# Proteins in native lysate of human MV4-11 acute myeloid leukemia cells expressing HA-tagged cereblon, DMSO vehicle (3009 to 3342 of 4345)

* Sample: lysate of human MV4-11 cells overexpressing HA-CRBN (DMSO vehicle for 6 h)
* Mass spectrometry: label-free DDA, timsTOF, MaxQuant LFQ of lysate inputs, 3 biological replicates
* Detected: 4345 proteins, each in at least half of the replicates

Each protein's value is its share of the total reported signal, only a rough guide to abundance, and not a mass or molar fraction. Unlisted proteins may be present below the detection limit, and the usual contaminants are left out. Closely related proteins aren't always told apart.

| gene | amount (ppm) | found in |
| --- | --- | --- |
| MRPL42 | 34 | 3/3 |
| NCAPG2 | 34 | 3/3 |
| CD99 | 34 | 3/3 |
| ZBTB8OS | 34 | 2/3 |
| THOC1 | 34 | 3/3 |
| TBC1D13 | 34 | 3/3 |
| MTPAP | 34 | 3/3 |
| GEMIN6 | 34 | 3/3 |
| EXOSC9 | 34 | 2/3 |
| RBM33 | 34 | 3/3 |
| FASTKD5 | 34 | 3/3 |
| HMG20A | 34 | 3/3 |
| THG1L | 34 | 3/3 |
| RPP38 | 34 | 3/3 |
| MTX2 | 34 | 3/3 |
| ARL3 | 34 | 3/3 |
| SELENOF | 34 | 3/3 |
| GABPA | 34 | 3/3 |
| IMPACT | 34 | 3/3 |
| MVB12A | 34 | 3/3 |
| UTP18 | 34 | 2/3 |
| ALG2 | 33 | 3/3 |
| MRPS34 | 33 | 2/3 |
| RBM28 | 33 | 3/3 |
| TIMELESS | 33 | 3/3 |
| PPP1R18 | 33 | 3/3 |
| MRGBP | 33 | 3/3 |
| PDLIM2 | 33 | 3/3 |
| MARS2 | 33 | 2/3 |
| ERC1 | 33 | 2/3 |
| CCNA2 | 33 | 3/3 |
| PREPL | 33 | 3/3 |
| FBXO7 | 33 | 3/3 |
| FLT3 | 33 | 3/3 |
| JMJD6 | 33 | 3/3 |
| SHOC2 | 33 | 3/3 |
| BNIP2 | 33 | 3/3 |
| ANLN | 33 | 3/3 |
| NME4 | 33 | 3/3 |
| TPX2 | 33 | 2/3 |
| TBK1 | 33 | 2/3 |
| GPHN | 33 | 3/3 |
| TKFC | 33 | 3/3 |
| INTS1 | 33 | 3/3 |
| UBA6 | 33 | 2/3 |
| CYRIA | 33 | 3/3 |
| CDK4 | 33 | 3/3 |
| THOC7 | 33 | 3/3 |
| RACGAP1 | 33 | 3/3 |
| HDHD2 | 33 | 3/3 |
| KTI12 | 33 | 3/3 |
| GRAMD4 | 33 | 3/3 |
| ATP6V0D1 | 33 | 3/3 |
| ENG | 33 | 3/3 |
| GEMIN4 | 33 | 3/3 |
| USP19 | 33 | 2/3 |
| DDX3Y | 33 | 2/3 |
| COMMD1 | 32 | 3/3 |
| C8orf33 | 32 | 3/3 |
| BCKDHA | 32 | 3/3 |
| EXOSC7 | 32 | 3/3 |
| PRKRA | 32 | 3/3 |
| CRTAP | 32 | 3/3 |
| MAU2 | 32 | 3/3 |
| CDC27 | 32 | 3/3 |
| LLPH | 32 | 2/3 |
| PUDP | 32 | 3/3 |
| TTC27 | 32 | 2/3 |
| CBS | 32 | 2/3 |
| BLOC1S3 | 32 | 3/3 |
| PMM2 | 32 | 3/3 |
| UTP23 | 32 | 3/3 |
| OTUD6B | 32 | 3/3 |
| ACOT8 | 32 | 3/3 |
| GNB4 | 32 | 3/3 |
| FCHO1 | 32 | 2/3 |
| JUND | 32 | 3/3 |
| PPP1R9B | 32 | 2/3 |
| EZH2 | 32 | 3/3 |
| YIPF3 | 32 | 2/3 |
| MGAT1 | 32 | 3/3 |
| TRAPPC4 | 32 | 3/3 |
| DNAJC17 | 32 | 3/3 |
| CUL4B | 32 | 3/3 |
| DEGS1 | 32 | 3/3 |
| USP24 | 32 | 3/3 |
| MTERF3 | 32 | 2/3 |
| MPV17 | 32 | 3/3 |
| METTL26 | 32 | 3/3 |
| TMF1 | 32 | 3/3 |
| LYRM4 | 32 | 2/3 |
| NT5C3A | 32 | 3/3 |
| RNF14 | 32 | 3/3 |
| TBC1D15 | 32 | 3/3 |
| TEX10 | 32 | 3/3 |
| TIMM29 | 32 | 3/3 |
| SRC | 32 | 3/3 |
| RPP40 | 32 | 2/3 |
| SIRT6 | 32 | 3/3 |
| AAGAB | 32 | 2/3 |
| CHMP7 | 32 | 3/3 |
| TRMT2A | 32 | 3/3 |
| BCL10 | 32 | 2/3 |
| MED4 | 31 | 3/3 |
| TMEM87A | 31 | 3/3 |
| POLRMT | 31 | 2/3 |
| FNBP1 | 31 | 3/3 |
| GSK3B | 31 | 3/3 |
| PPWD1 | 31 | 3/3 |
| PHAX | 31 | 3/3 |
| ACACA | 31 | 2/3 |
| ANPEP | 31 | 3/3 |
| RPL26L1 | 31 | 2/3 |
| TFB2M | 31 | 3/3 |
| POLR1B | 31 | 2/3 |
| PPM1A | 31 | 3/3 |
| CNPY4 | 31 | 2/3 |
| GSTZ1 | 31 | 3/3 |
| ARHGAP4 | 31 | 3/3 |
| EXOC2 | 31 | 3/3 |
| EMP3 | 31 | 3/3 |
| WDR41 | 31 | 3/3 |
| DHRS7B | 31 | 3/3 |
| FUCA2 | 31 | 3/3 |
| UBAP2 | 31 | 3/3 |
| RNMT | 31 | 3/3 |
| C19orf25 | 31 | 3/3 |
| NUDT8 | 31 | 3/3 |
| GFI1 | 31 | 3/3 |
| TAMM41 | 31 | 3/3 |
| RNF7 | 31 | 3/3 |
| GSDMD | 31 | 2/3 |
| SNX12 | 31 | 3/3 |
| EXOC7 | 31 | 3/3 |
| CIAO2B | 31 | 3/3 |
| SMG9 | 31 | 3/3 |
| KIF22 | 31 | 2/3 |
| STK11IP | 31 | 2/3 |
| WDR55 | 31 | 3/3 |
| SLBP | 31 | 2/3 |
| MORC3 | 31 | 2/3 |
| RNASE3 | 31 | 3/3 |
| NARS2 | 31 | 3/3 |
| NCK1 | 31 | 3/3 |
| REXO4 | 31 | 3/3 |
| HSD17B8 | 31 | 2/3 |
| NUP42 | 31 | 3/3 |
| TNFAIP2 | 30 | 3/3 |
| GRIPAP1 | 30 | 3/3 |
| RANBP9 | 30 | 3/3 |
| CMPK2 | 30 | 3/3 |
| SNIP1 | 30 | 3/3 |
| CEPT1 | 30 | 2/3 |
| TSR2 | 30 | 3/3 |
| PIP4K2A | 30 | 2/3 |
| MRPS28 | 30 | 3/3 |
| CWC22 | 30 | 3/3 |
| FECH | 30 | 2/3 |
| SNX27 | 30 | 2/3 |
| EML4 | 30 | 2/3 |
| MRPS18C | 30 | 3/3 |
| GGCT | 30 | 3/3 |
| WNK1 | 30 | 3/3 |
| ALG13 | 30 | 3/3 |
| ZMYM3 | 30 | 3/3 |
| ZNF330 | 30 | 3/3 |
| MSTO1 | 30 | 2/3 |
| DHX30 | 30 | 2/3 |
| NACC1 | 30 | 3/3 |
| DYNC1LI2 | 30 | 3/3 |
| NCAPD3 | 30 | 3/3 |
| TIMM21 | 30 | 3/3 |
| SP1 | 30 | 3/3 |
| DNTTIP2 | 30 | 3/3 |
| NIT1 | 30 | 3/3 |
| MRPS5 | 30 | 3/3 |
| POLR2J | 30 | 3/3 |
| LAMTOR4 | 30 | 2/3 |
| MRPS6 | 30 | 3/3 |
| NADSYN1 | 29 | 2/3 |
| CDC45 | 29 | 3/3 |
| TNS3 | 29 | 3/3 |
| PTER | 29 | 3/3 |
| DRAP1 | 29 | 3/3 |
| YRDC | 29 | 3/3 |
| ACAP2 | 29 | 3/3 |
| FPGS | 29 | 3/3 |
| PPP2R5C | 29 | 3/3 |
| ETHE1 | 29 | 3/3 |
| LRWD1 | 29 | 3/3 |
| ASPSCR1 | 29 | 3/3 |
| ABCD1 | 29 | 3/3 |
| MACF1 | 29 | 2/3 |
| TRMT5 | 29 | 3/3 |
| PRKAG1 | 29 | 3/3 |
| FOXRED1 | 29 | 3/3 |
| IPO8 | 29 | 3/3 |
| SIKE1 | 29 | 3/3 |
| LAMP1 | 29 | 3/3 |
| RDH11 | 29 | 3/3 |
| MMAA | 29 | 2/3 |
| CFAP298 | 29 | 3/3 |
| EEFSEC | 29 | 3/3 |
| OVCA2 | 29 | 3/3 |
| ERBIN | 29 | 3/3 |
| PEX14 | 29 | 2/3 |
| LAGE3 | 29 | 3/3 |
| QSOX1 | 29 | 3/3 |
| GLYR1 | 28 | 3/3 |
| IRF3 | 28 | 3/3 |
| VKORC1L1 | 28 | 3/3 |
| ABCB7 | 28 | 3/3 |
| UBAC2 | 28 | 3/3 |
| SEC24A | 28 | 3/3 |
| SUZ12 | 28 | 3/3 |
| CGGBP1 | 28 | 3/3 |
| PRC1 | 28 | 3/3 |
| COQ5 | 28 | 3/3 |
| LTN1 | 28 | 2/3 |
| WRAP53 | 28 | 3/3 |
| GUK1 | 28 | 3/3 |
| AURKA | 28 | 2/3 |
| GMPR2 | 28 | 3/3 |
| EAF1 | 28 | 3/3 |
| MFSD10 | 28 | 3/3 |
| PCYT1A | 28 | 3/3 |
| ACSF2 | 28 | 2/3 |
| PSMB9 | 28 | 3/3 |
| ABRAXAS2 | 28 | 3/3 |
| MT-ND2 | 28 | 2/3 |
| FASTKD2 | 28 | 3/3 |
| ECPAS | 28 | 3/3 |
| HSF1 | 28 | 3/3 |
| EIF4G3 | 28 | 3/3 |
| UTP14A | 28 | 3/3 |
| UQCC3 | 28 | 2/3 |
| NRM | 28 | 2/3 |
| TMEM11 | 28 | 3/3 |
| RBM38/RBM24 | 28 | 3/3 |
| ARHGEF7 | 28 | 2/3 |
| NSRP1 | 28 | 3/3 |
| CDKN2AIPNL | 28 | 2/3 |
| CHAC2 | 28 | 2/3 |
| UBL7 | 27 | 3/3 |
| BTAF1 | 27 | 3/3 |
| CRCP | 27 | 3/3 |
| MYSM1 | 27 | 2/3 |
| MVP | 27 | 3/3 |
| BET1 | 27 | 2/3 |
| NFIC | 27 | 3/3 |
| KIAA2013 | 27 | 3/3 |
| KCMF1 | 27 | 3/3 |
| ARMC10 | 27 | 3/3 |
| B3GAT3 | 27 | 3/3 |
| TRIM21 | 27 | 2/3 |
| RETREG2 | 27 | 2/3 |
| COG4 | 27 | 3/3 |
| MAIP1 | 27 | 3/3 |
| TMT1B | 27 | 3/3 |
| SLC39A7 | 27 | 2/3 |
| DDX54 | 27 | 3/3 |
| AVEN | 27 | 3/3 |
| BRCC3 | 27 | 3/3 |
| WDR43 | 27 | 3/3 |
| POLA1 | 27 | 2/3 |
| NRP1 | 27 | 3/3 |
| AKT1S1 | 27 | 3/3 |
| RAB22A | 27 | 2/3 |
| UBE4B | 27 | 3/3 |
| HSCB | 27 | 2/3 |
| GOSR2 | 27 | 3/3 |
| GNE | 27 | 2/3 |
| ASPH | 27 | 3/3 |
| ERCC2 | 27 | 2/3 |
| ZNF574 | 27 | 2/3 |
| SLC4A7 | 27 | 2/3 |
| TRAPPC2B/TRAPPC2 | 27 | 3/3 |
| DYNLT3 | 27 | 3/3 |
| INTS11 | 27 | 2/3 |
| ALKBH5 | 27 | 3/3 |
| ZNF185 | 27 | 3/3 |
| WIPI2 | 27 | 2/3 |
| TRIM33 | 27 | 3/3 |
| CWF19L1 | 27 | 2/3 |
| PDE6D | 27 | 3/3 |
| RAB2B | 27 | 3/3 |
| ICMT | 27 | 3/3 |
| DCTN6 | 26 | 3/3 |
| COQ6 | 26 | 3/3 |
| HERC1 | 26 | 2/3 |
| SEC23A | 26 | 3/3 |
| LAPTM5 | 26 | 2/3 |
| SLC39A11 | 26 | 2/3 |
| RABGGTA | 26 | 2/3 |
| DHRS7 | 26 | 3/3 |
| ACADS | 26 | 3/3 |
| ELP5 | 26 | 3/3 |
| SLC25A13 | 26 | 3/3 |
| BRD8 | 26 | 3/3 |
| RABL6 | 26 | 3/3 |
| ALAD | 26 | 3/3 |
| WAC | 26 | 3/3 |
| AMPD2 | 26 | 2/3 |
| HAUS4 | 26 | 2/3 |
| BOD1L1 | 26 | 3/3 |
| MAP2K3 | 26 | 3/3 |
| MAP7D1 | 26 | 3/3 |
| CHLSN | 26 | 3/3 |
| RUNX3 | 26 | 3/3 |
| LIMA1 | 26 | 3/3 |
| WDR6 | 26 | 2/3 |
| TXNIP | 26 | 3/3 |
| NLE1 | 26 | 3/3 |
| DERPC | 26 | 3/3 |
| WASHC5 | 26 | 3/3 |
| MCAT | 26 | 3/3 |
| PHYH | 26 | 2/3 |
| NUDT15 | 26 | 3/3 |
| DMAC2L | 26 | 3/3 |
| NFS1 | 26 | 3/3 |
| CHTF18 | 26 | 2/3 |
| NUCKS1 | 26 | 3/3 |
| SH3GLB1 | 26 | 3/3 |
| RGS14 | 26 | 3/3 |
| INTS7 | 26 | 3/3 |
| SARS2 | 26 | 3/3 |
| SENP3 | 26 | 2/3 |
| INPP5D | 26 | 2/3 |
| UBE2O | 26 | 2/3 |
| PUM2 | 26 | 2/3 |
| TMEM167A | 26 | 3/3 |
| MRPS30 | 26 | 3/3 |
| TXLNG | 26 | 3/3 |
| UPF3B | 26 | 3/3 |